== RAB5C Ras-related protein Rab-5C, Bos taurus ==

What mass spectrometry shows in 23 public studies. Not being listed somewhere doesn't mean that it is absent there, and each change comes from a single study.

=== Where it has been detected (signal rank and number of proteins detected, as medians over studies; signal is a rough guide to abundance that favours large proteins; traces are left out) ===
- milk somatic cells [no. 180 of 1500 (1 study)]
- kidney [no. 570 of 5200 (1 study)]
- blastocyst [no. 460 of 2200 (2 studies, 400 to 520)]
- anterior pituitary [no. 790 of 3800 (1 study)]
- endometrial epithelial cells [no. 540 of 1700 (1 study)]
- myoblasts [no. 930 of 4800 (1 study)]
- testis [no. 990 of 4400 (1 study)]
- cerebral cortex [no. 540 of 1200 (1 study)]
- corpus luteum [no. 650 of 1700 (1 study)]
- cumulus cells [no. 720 of 2100 (1 study)]
- granulosa cells [no. 1000 of 4100 (1 study)]
- submandibular gland [no. 900 of 3100 (1 study)]
- 8-12 cell embryo [no. 650 of 1600 (1 study)]
- embryo [no. 690 of 1700 (1 study)]
- 4-6 cell embryo [no. 720 of 1600 (1 study)]
- MDBK cells (Bos taurus with Caprine alphaherpesvirus 1) [no. 1400 of 3100 (1 study)]
- rumen epithelium [no. 1400 of 3000 (1 study)]
- MDBK cells [no. 1500 of 3100 (1 study)]
- arcuate nucleus [no. 2100 of 4300 (1 study)]

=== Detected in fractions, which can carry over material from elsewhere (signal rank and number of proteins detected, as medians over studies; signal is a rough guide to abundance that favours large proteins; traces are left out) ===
- rod outer segments, membranes [no. 120 of 2900 (1 study)]
- seminal plasma, extracellular vesicles [no. 150 of 1800 (1 study)]
- heart, mitochondria [no. 300 of 3500 (1 study)]
- milk, extracellular vesicles [no. 130 of 490 (1 study)]
- uterine fluid, extracellular vesicles [no. 350 of 2100 (1 study)]
- endometrium, decellularized extracellular matrix [no. 460 of 1900 (1 study)]
- ovarian medulla, decellularized extracellular matrix [no. 500 of 2200 (1 study)]
- oviduct, decellularized extracellular matrix [no. 560 of 2500 (1 study)]
- ovarian cortex, decellularized extracellular matrix [no. 510 of 1900 (1 study)]